Title: APOM (Apolipoprotein M) in Canis lupus

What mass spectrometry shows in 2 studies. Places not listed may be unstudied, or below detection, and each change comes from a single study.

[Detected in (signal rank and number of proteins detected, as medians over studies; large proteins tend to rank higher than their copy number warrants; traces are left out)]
- blood plasma  rank 95 of 220 (1 study)
- cerebrospinal fluid  rank 430 of 1000 (1 study)

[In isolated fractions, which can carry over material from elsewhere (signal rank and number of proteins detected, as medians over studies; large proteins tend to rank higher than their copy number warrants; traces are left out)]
- cerebrospinal fluid, SEC fraction 5  rank 71 of 1200 (1 study)
- cerebrospinal fluid, SEC fraction 4  rank 110 of 1100 (1 study)
- cerebrospinal fluid, extracellular vesicles  rank 330 of 1300 (1 study)
- cerebrospinal fluid, depleted of abundant proteins  rank 330 of 1100 (1 study)

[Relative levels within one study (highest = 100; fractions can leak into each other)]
- fractions of cerebrospinal fluid: SEC fraction 5 100, SEC fraction 4 51, extracellular vesicles 8, depleted of abundant proteins 6, down to whole 2

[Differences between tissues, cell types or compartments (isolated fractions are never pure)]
- SEC fraction 3 (EV-enriched) vs intact CSF, in pooled cerebrospinal fluid from dogs: 3.5-fold higher (n=3)
- SEC fraction 3 vs SEC fraction 4, in pooled cerebrospinal fluid from dogs: 9-fold lower (n=3)
- SEC fraction 3 vs SEC fraction 5, in pooled cerebrospinal fluid from dogs: 12-fold lower (n=3)